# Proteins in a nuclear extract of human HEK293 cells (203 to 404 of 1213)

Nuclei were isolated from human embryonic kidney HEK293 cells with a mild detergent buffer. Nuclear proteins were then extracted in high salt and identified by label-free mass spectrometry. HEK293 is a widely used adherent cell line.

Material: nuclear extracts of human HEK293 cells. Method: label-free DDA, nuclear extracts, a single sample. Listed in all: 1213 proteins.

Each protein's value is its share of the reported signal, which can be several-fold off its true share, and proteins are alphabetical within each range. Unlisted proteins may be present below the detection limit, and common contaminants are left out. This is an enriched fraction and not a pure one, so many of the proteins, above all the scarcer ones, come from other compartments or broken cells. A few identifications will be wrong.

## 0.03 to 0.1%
ATP-binding cassette sub-family E member 1 (ABCE1) [P61221]; usual location: cytoplasm and mitochondrion
Double-stranded RNA-specific adenosine deaminase (ADAR) [P55265]; usual location: cytoplasm and nucleus
Acidic leucine-rich nuclear phosphoprotein 32 family member A (ANP32A) [P39687]; usual location: nucleus and cytoplasm
Annexin A1 (ANXA1) [P04083]; usual location: nucleus and cytoplasm
Annexin A2 (ANXA2/ANXA2P2) [P07355]; usual location: secreted and extracellular space
Apoptosis inhibitor 5 (API5) [Q9BZZ5]; usual location: nucleus and cytoplasm
Arginine and glutamate-rich protein 1 (ARGLU1) [Q9NWB6]; usual location: nucleus and chromosome
Rho GDP-dissociation inhibitor 2 (ARHGDIB) [P52566]; usual location: cytoplasm and cytosol
ADP-ribosylation factor-like protein 6-interacting protein 4 (ARL6IP4) [Q66PJ3]; usual location: nucleus and nucleolus
ATP synthase F(1) complex subunit alpha, mitochondrial (ATP5F1A) [P25705]; usual location: mitochondrion and cell membrane
Mitotic checkpoint protein BUB3 (BUB3) [O43684]; usual location: nucleus and chromosome
Calcyclin-binding protein (CACYBP) [Q9HB71]; usual location: nucleus and cytoplasm
Calmodulin-3 (CALM3/CALM2/CALM1) [P0DP25]; usual location: cytoplasm and cytoskeleton
F-actin-capping protein subunit alpha-1 (CAPZA1) [P52907]; usual location: cytoplasm and cytoskeleton
Chromobox protein homolog 5 (CBX5) [P45973]; usual location: nucleus and chromosome
Cell cycle and apoptosis regulator protein 2 (CCAR2) [Q8N163]; usual location: nucleus and cytoplasm
T-complex protein 1 subunit beta (CCT2) [P78371]; usual location: cytoplasm
T-complex protein 1 subunit gamma (CCT3) [P49368]; usual location: cytoplasm
T-complex protein 1 subunit delta (CCT4) [P50991]; usual location: cytoplasm and melanosome
T-complex protein 1 subunit zeta (CCT6A) [P40227]; usual location: cytoplasm
Pre-mRNA-processing factor 17 (CDC40) [O60508]; usual location: nucleus
Cell division cycle 5-like protein (CDC5L) [Q99459]; usual location: nucleus and cytoplasm
Chromodomain-helicase-DNA-binding protein 4 (CHD4) [Q14839]; usual location: nucleus and cytoplasm
N-acylneuraminate cytidylyltransferase (CMAS) [Q8NFW8]; usual location: nucleus
Copine-3 (CPNE3) [O75131]; usual location: nucleus and cytoplasm
Cleavage and polyadenylation specificity factor subunit 6 (CPSF6) [Q16630]; usual location: nucleus and nucleoplasm
Casein kinase II subunit beta (CSNK2B) [P67870]; usual location: nucleus
Drebrin (DBN1) [Q16643]; usual location: cytoplasm and cell projection
DNA damage-binding protein 1 (DDB1) [Q16531]; usual location: cytoplasm and nucleus
ATP-dependent RNA helicase DDX1 (DDX1) [Q92499]; usual location: nucleus and cytoplasm
Probable ATP-dependent RNA helicase DDX23 (DDX23) [Q9BUQ8]; usual location: nucleus and chromosome
Probable ATP-dependent RNA helicase DDX47 (DDX47) [Q9H0S4]; usual location: nucleus and nucleolus
Probable ATP-dependent RNA helicase DDX6 (DDX6) [P26196]; usual location: cytoplasm and p-body
DnaJ homolog subfamily A member 1 (DNAJA1) [P31689]; usual location: membrane and cytoplasm
DnaJ homolog subfamily B member 1 (DNAJB1) [P25685]; usual location: cytoplasm and nucleus
DnaJ homolog subfamily C member 7 (DNAJC7) [Q99615]; usual location: cytoplasm and nucleus
DnaJ homolog subfamily C member 8 (DNAJC8) [O75937]; usual location: nucleus
Elongation factor 1-gamma (EEF1G) [P26641]
Elongation factor 2 (EEF2) [P13639]; usual location: cytoplasm and nucleus
Eukaryotic translation initiation factor 1A, X-chromosomal (EIF1AX/EIF1AY) [P47813]; usual location: cytoplasm
Eukaryotic translation initiation factor 3 subunit A (EIF3A) [Q14152]; usual location: cytoplasm
Eukaryotic translation initiation factor 3 subunit I (EIF3I) [Q13347]; usual location: cytoplasm
Eukaryotic translation initiation factor 3 subunit L (EIF3L) [Q9Y262]; usual location: cytoplasm
Eukaryotic initiation factor 4A-I (EIF4A1) [P60842]; usual location: cytoplasm and perinuclear region
Eukaryotic initiation factor 4A-III (EIF4A3) [P38919]; usual location: nucleus and cytoplasm
Eukaryotic translation initiation factor 5A-1 (EIF5A/EIF5A2/EIF5AL1) [P63241]; usual location: cytoplasm and nucleus
Histone-lysine N-methyltransferase EZH2 (EZH2) [Q15910]; usual location: nucleus
Phenylalanine--tRNA ligase beta subunit (FARSB) [Q9NSD9]; usual location: cytoplasm
Fibulin-1 (FBLN1) [P23142]; usual location: secreted and extracellular space
Peptidyl-prolyl cis-trans isomerase FKBP4 (FKBP4) [Q02790]; usual location: cytoplasm and cytosol
Ras GTPase-activating protein-binding protein 1 (G3BP1) [Q13283]; usual location: cytoplasm and cytosol
Ras GTPase-activating protein-binding protein 2 (G3BP2) [Q9UN86]; usual location: cytoplasm and stress granule
Rab GDP dissociation inhibitor beta (GDI2) [P50395]; usual location: cytoplasm and membrane
Glutamate dehydrogenase 1, mitochondrial (GLUD1/GLUD2) [P00367]; usual location: mitochondrion and endoplasmic reticulum
Glucose-6-phosphate isomerase (GPI) [P06744]; usual location: cytoplasm and secreted
Gelsolin (GSN) [P06396]; usual location: cytoplasm and cytoskeleton
Glutathione S-transferase P (GSTP1) [P09211]; usual location: cytoplasm and mitochondrion
General transcription factor II-I (GTF2I) [P78347]; usual location: cytoplasm and nucleus
Histone H1.4 (H1-4) [P10412]; usual location: nucleus and chromosome
Histone H2B type 2-E (H2BC21/H2BC3/H2BC17/…) [Q16778]; usual location: nucleus and chromosome
Hepatoma-derived growth factor (HDGF) [P51858]; usual location: nucleus and cytoplasm
Hepatoma-derived growth factor-related protein 2 (HDGFL2) [Q7Z4V5]; usual location: nucleus and cytoplasm
Hexokinase-1 (HK1) [P19367]; usual location: mitochondrion and cytoplasm
High mobility group protein HMG-I/HMG-Y (HMGA1) [P17096]; usual location: nucleus and chromosome
High mobility group protein B3 (HMGB3) [O15347]; usual location: nucleus and chromosome
Non-histone chromosomal protein HMG-14 (HMGN1) [P05114]; usual location: nucleus and cytoplasm
Heterogeneous nuclear ribonucleoprotein F (HNRNPF) [P52597]; usual location: nucleus and nucleoplasm
Heterogeneous nuclear ribonucleoprotein U-like protein 2 (HNRNPUL2) [Q1KMD3]; usual location: nucleus
3-hydroxyacyl-CoA dehydrogenase type-2 (HSD17B10) [Q99714]; usual location: mitochondrion
Heat shock 70 kDa protein 4 (HSPA4) [P34932]; usual location: cytoplasm
Ras GTPase-activating-like protein IQGAP1 (IQGAP1) [P46940]; usual location: cell membrane and nucleus
Voltage-gated potassium channel subunit beta-2 (KCNAB2) [Q13303]; usual location: cytoplasm and membrane
Importin subunit alpha-1 (KPNA2) [P52292]; usual location: cytoplasm and nucleus
Importin subunit beta-1 (KPNB1) [Q14974]; usual location: cytoplasm and nucleus
Lymphoid enhancer-binding factor 1 (LEF1) [Q9UJU2]; usual location: nucleus
Putative RNA-binding protein Luc7-like 2 (LUC7L2) [Q9Y383]; usual location: nucleus and nucleoplasm
Luc7-like protein 3 (LUC7L3) [O95232]; usual location: nucleus
Microtubule-associated protein 1A (MAP1A) [P78559]; usual location: cytoplasm and cytoskeleton
Matrin-3 (MATR3) [P43243]; usual location: nucleus
NAD-dependent malic enzyme, mitochondrial (ME2) [P23368]; usual location: mitochondrion
Exosome RNA helicase MTR4 (MTREX) [P42285]; usual location: nucleus and nucleoplasm
Myosin light polypeptide 6 (MYL6) [P60660]
Nucleoside diphosphate kinase B (NME2) [P22392]; usual location: cytoplasm and cell projection
Nucleolar and coiled-body phosphoprotein 1 (NOLC1) [Q14978]; usual location: nucleus and nucleolus
Nucleoplasmin-3 (NPM3) [O75607]; usual location: nucleus and nucleolus
Nuclear ubiquitous casein and cyclin-dependent kinase substrate 1 (NUCKS1) [Q9H1E3]; usual location: nucleus and chromosome
Cleavage and polyadenylation specificity factor subunit 5 (NUDT21) [O43809]; usual location: nucleus and cytoplasm
Nuclear mitotic apparatus protein 1 (NUMA1) [Q14980]; usual location: nucleus and nucleoplasm
Succinyl-CoA:3-ketoacid coenzyme A transferase 1, mitochondrial (OXCT1) [P55809]; usual location: mitochondrion
Proliferation-associated protein 2G4 (PA2G4) [Q9UQ80]; usual location: cytoplasm and nucleus
Polyadenylate-binding protein 1 (PABPC1) [P11940]; usual location: cytoplasm and stress granule
Polyadenylate-binding protein 2 (PABPN1) [Q86U42]; usual location: nucleus and cytoplasm
Proliferating cell nuclear antigen (PCNA) [P12004]; usual location: nucleus
Sister chromatid cohesion protein PDS5 homolog B (PDS5B) [Q9NTI5]; usual location: nucleus
Phosphoglycerate mutase 1 (PGAM1/PGAM2) [P18669]
PHD finger protein 6 (PHF6) [Q8IWS0]; usual location: nucleus and nucleolus
Pleiotropic regulator 1 (PLRG1) [O43660]; usual location: nucleus
Pinin (PNN) [Q9H307]; usual location: nucleus and cell junction
Protein kinase C alpha type (PRKCA) [P17252]; usual location: cytoplasm and cell membrane
Glucosidase 2 subunit beta (PRKCSH) [P14314]; usual location: endoplasmic reticulum
Serine/threonine-protein kinase PRP4 homolog (PRP4K) [Q13523]; usual location: nucleus and chromosome
Pre-mRNA-processing factor 6 (PRPF6) [O94906]; usual location: nucleus and nucleoplasm
Proteasome subunit alpha type-1 (PSMA1) [P25786]; usual location: cytoplasm and nucleus
Proteasome subunit alpha type-2 (PSMA2) [P25787]; usual location: cytoplasm and nucleus
Proteasome subunit alpha type-4 (PSMA4) [P25789]; usual location: cytoplasm and nucleus
Proteasome subunit alpha type-6 (PSMA6) [P60900]; usual location: cytoplasm and nucleus
Proteasome subunit alpha type-7 (PSMA7/PSMA8) [O14818]; usual location: cytoplasm and nucleus
26S proteasome non-ATPase regulatory subunit 1 (PSMD1) [Q99460]
Paraspeckle component 1 (PSPC1) [Q8WXF1]; usual location: nucleus and nucleolus
Prothymosin alpha (PTMA) [P06454]; usual location: nucleus
Ran-specific GTPase-activating protein (RANBP1) [P43487]
RNA-binding protein 25 (RBM25) [P49756]; usual location: nucleus and cytoplasm
RNA-binding protein 39 (RBM39) [Q14498]; usual location: nucleus
RNA-binding protein with serine-rich domain 1 (RNPS1) [Q15287]; usual location: nucleus and cytoplasm
Replication protein A 14 kDa subunit (RPA3) [P35244]; usual location: nucleus
Large ribosomal subunit protein uL5 (RPL11) [P62913]; usual location: nucleus and nucleolus
Large ribosomal subunit protein uL18 (RPL5) [P46777]; usual location: cytoplasm and nucleus
Large ribosomal subunit protein uL6 (RPL9) [P32969]; usual location: cytoplasm
Small ribosomal subunit protein uS11 (RPS14) [P62263]; usual location: cytoplasm and nucleus
Small ribosomal subunit protein uS8 (RPS15A) [P62244]; usual location: cytoplasm and nucleus
Small ribosomal subunit protein uS10 (RPS20) [P60866]; usual location: cytoplasm
Small ribosomal subunit protein eS21 (RPS21) [P63220]; usual location: cytoplasm and cytosol
Small ribosomal subunit protein uS3 (RPS3) [P23396]; usual location: cytoplasm and nucleus
Small ribosomal subunit protein eS1 (RPS3A) [P61247]; usual location: cytoplasm and nucleus
Small ribosomal subunit protein eS4, X isoform (RPS4X/RPS4Y2/RPS4Y1) [P62701]; usual location: cytoplasm and nucleus
U3 small nucleolar RNA-interacting protein 2 (RRP9) [O43818]; usual location: nucleus and nucleolus
RNA-splicing ligase RtcB homolog (RTCB) [Q9Y3I0]; usual location: nucleus and cytoplasm
RuvB-like 1 (RUVBL1) [Q9Y265]; usual location: nucleus and nucleoplasm
RuvB-like 2 (RUVBL2) [Q9Y230]; usual location: nucleus and nucleoplasm
Histone deacetylase complex subunit SAP18 (SAP18) [O00422]; usual location: nucleus and cytoplasm
U4/U6.U5 tri-snRNP-associated protein 1 (SART1) [O43290]; usual location: nucleus
Splicing factor 3A subunit 3 (SF3A3) [Q12874]; usual location: nucleus
Splicing factor 3B subunit 1 (SF3B1) [O75533]; usual location: nucleus
SWI/SNF-related matrix-associated actin-dependent regulator of chromatin subfamily A member 4 (SMARCA4) [P51532]; usual location: nucleus
SWI/SNF-related matrix-associated actin-dependent regulator of chromatin subfamily A member 5 (SMARCA5) [O60264]; usual location: nucleus and chromosome
Structural maintenance of chromosomes protein 1A (SMC1A) [Q14683]; usual location: nucleus and chromosome
WD40 repeat-containing protein SMU1 (SMU1) [Q2TAY7]; usual location: cytoplasm and nucleus
U5 small nuclear ribonucleoprotein 40 kDa protein (SNRNP40) [Q96DI7]; usual location: nucleus
U2 small nuclear ribonucleoprotein A' (SNRPA1) [P09661]; usual location: nucleus
Small nuclear ribonucleoprotein-associated proteins B and B' (SNRPB/SNRPN) [P14678]; usual location: cytoplasm and cytosol
U2 small nuclear ribonucleoprotein B'' (SNRPB2) [P08579]; usual location: nucleus
Small nuclear ribonucleoprotein E (SNRPE) [P62304]; usual location: cytoplasm and cytosol
Small nuclear ribonucleoprotein F (SNRPF) [P62306]; usual location: cytoplasm and cytosol
Small nuclear ribonucleoprotein G (SNRPG/SNRPGP15) [P62308]; usual location: cytoplasm and cytosol
NHP2-like protein 1 (SNU13) [P55769]; usual location: nucleus and nucleolus
Signal recognition particle 9 kDa protein (SRP9) [P49458]; usual location: cytoplasm
SRSF protein kinase 1 (SRPK1) [Q96SB4]; usual location: cytoplasm and nucleus
Serine/arginine-rich splicing factor 10 (SRSF10) [O75494]; usual location: nucleus and cytoplasm
Serine/arginine-rich splicing factor 2 (SRSF2) [Q01130]; usual location: nucleus and nucleoplasm
Serine/arginine-rich splicing factor 4 (SRSF4) [Q08170]; usual location: nucleus
Serine/arginine-rich splicing factor 9 (SRSF9) [Q13242]; usual location: nucleus
Single-stranded DNA-binding protein, mitochondrial (SSBP1) [Q04837]; usual location: mitochondrion
Small ubiquitin-related modifier 2 (SUMO2) [P61956]; usual location: nucleus and pml body
Treacle protein (TCOF1) [Q13428]; usual location: nucleus and nucleolus
THO complex subunit 1 (THOC1) [Q96FV9]; usual location: nucleus and nucleoplasm
THO complex subunit 6 (THOC6) [Q86W42]; usual location: nucleus
Nucleolysin TIAR (TIAL1) [Q01085]; usual location: nucleus and cytoplasm
Transketolase (TKT) [P29401]
Translation machinery-associated protein 16 (TMA16) [Q96EY4]; usual location: nucleus
Lamina-associated polypeptide 2, isoform alpha (TMPO) [P42166]; usual location: nucleus and chromosome
Triosephosphate isomerase (TPI1) [P60174]; usual location: cytoplasm
Tropomyosin alpha-4 chain (TPM4) [P67936]; usual location: cytoplasm and cytoskeleton
Targeting protein for Xklp2 (TPX2) [Q9ULW0]; usual location: nucleus and cytoplasm
Transcription intermediary factor 1-beta (TRIM28) [Q13263]; usual location: nucleus
Thioredoxin domain-containing protein 5 (TXNDC5) [Q8NBS9]; usual location: endoplasmic reticulum
Splicing factor U2AF 35 kDa subunit (U2AF1) [Q01081]; usual location: nucleus
Splicing factor U2AF 65 kDa subunit (U2AF2) [P26368]; usual location: nucleus
U2 snRNP-associated SURP motif-containing protein (U2SURP) [O15042]; usual location: nucleus
Nucleolar transcription factor 1 (UBTF) [P17480]; usual location: nucleus and nucleolus
WW domain-binding protein 11 (WBP11) [Q9Y2W2]; usual location: nucleus and cytoplasm
WD repeat-containing protein 5 (WDR5) [P61964]; usual location: nucleus
5'-3' exoribonuclease 2 (XRN2) [Q9H0D6]; usual location: nucleus and nucleolus
Y-box-binding protein 1 (YBX1) [P67809]; usual location: cytoplasm and nucleus
14-3-3 protein beta/alpha (YWHAB) [P31946]; usual location: cytoplasm and melanosome
14-3-3 protein gamma (YWHAG) [P61981]; usual location: cytoplasm and cytosol
14-3-3 protein theta (YWHAQ) [P27348]; usual location: cytoplasm

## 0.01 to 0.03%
Acetyl-CoA acetyltransferase, mitochondrial (ACAT1) [P24752]; usual location: mitochondrion
Acidic leucine-rich nuclear phosphoprotein 32 family member E (ANP32E) [Q9BTT0]; usual location: cytoplasm and nucleus
Bromodomain-containing protein 4 (BRD4) [O60885]; usual location: nucleus and chromosome
T-complex protein 1 subunit epsilon (CCT5) [P48643]; usual location: cytoplasm and cytoskeleton
Eukaryotic translation initiation factor 3 subunit E (EIF3E) [P60228]; usual location: cytoplasm and nucleus
Phenylalanine--tRNA ligase alpha subunit (FARSA) [Q9Y285]; usual location: cytoplasm
RNA 2'-O-methyltransferase FBLL1 (FBLL1) [A6NHQ2]; usual location: nucleus and nucleolus
Peroxisomal multifunctional enzyme type 2 (HSD17B4) [P51659]; usual location: peroxisome
17S U2 SnRNP complex component HTATSF1 (HTATSF1) [O43719]; usual location: nucleus and chromosome
Lysine--tRNA ligase (KARS1) [Q15046]; usual location: cytoplasm and cytosol
Myc-associated zinc finger protein (MAZ) [P56270]; usual location: nucleus
Mediator of DNA damage checkpoint protein 1 (MDC1) [Q14676]; usual location: nucleus and chromosome
H/ACA ribonucleoprotein complex subunit 2 (NHP2) [Q9NX24]; usual location: nucleus and nucleolus
60S ribosome subunit biogenesis protein NIP7 homolog (NIP7) [Q9Y221]; usual location: nucleus and nucleolus
Nuclear protein localization protein 4 homolog (NPLOC4) [Q8TAT6]; usual location: cytoplasm and cytosol
Proteasome subunit alpha type-3 (PSMA3) [P25788]; usual location: cytoplasm and nucleus
Proteasome subunit alpha type-5 (PSMA5) [P28066]; usual location: cytoplasm and nucleus
Proteasome subunit beta type-1 (PSMB1) [P20618]; usual location: cytoplasm and nucleus
Pyrroline-5-carboxylate reductase 2 (PYCR2) [Q96C36]; usual location: cytoplasm and mitochondrion
RNA-binding protein 14 (RBM14) [Q96PK6]; usual location: nucleus and nucleolus
Small ribosomal subunit protein eS25 (RPS25) [P62851]; usual location: cytoplasm
Transcription elongation factor SPT5 (SUPT5H) [O00267]; usual location: nucleus
Transcription elongation regulator 1 (TCERG1) [O14776]; usual location: nucleus
THO complex subunit 5 (THOC5) [Q13769]; usual location: nucleus and cytoplasm
Ubiquitin-like modifier-activating enzyme 1 (UBA1) [P22314]; usual location: cytoplasm and mitochondrion
Ubiquitin recognition factor in ER-associated degradation protein 1 (UFD1) [Q92890]; usual location: nucleus and cytoplasm